# Probable tRNA sulfurtransferase (thiI), Bacillus subtilis

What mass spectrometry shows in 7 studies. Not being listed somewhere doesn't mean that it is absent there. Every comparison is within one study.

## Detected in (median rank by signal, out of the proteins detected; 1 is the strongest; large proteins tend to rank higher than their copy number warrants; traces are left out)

• cultured cells; #690 of 1700 (5 studies, 500 to 1000)
• spores; #730 of 1800 (1 study)
• pellicle biofilm; #1200 of 2500 (1 study)

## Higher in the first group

• ymcA deletion vs wild type, late exponential phase — Bacillus subtilis 168 cells grown in LB — 1.9-fold (n=4)
• ymcA deletion vs (p)ppGpp0 parent, late exponential phase — Bacillus subtilis 168 cells grown in LB — 1.7-fold (n=4)

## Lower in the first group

• 20 h vs 8 h of biofilm growth — pellicle biofilm of Bacillus subtilis NCIB 3610 — 1.9-fold (n=3)
• 32 h vs 8 h of biofilm growth — pellicle biofilm of Bacillus subtilis NCIB 3610 — 2.2-fold (n=3)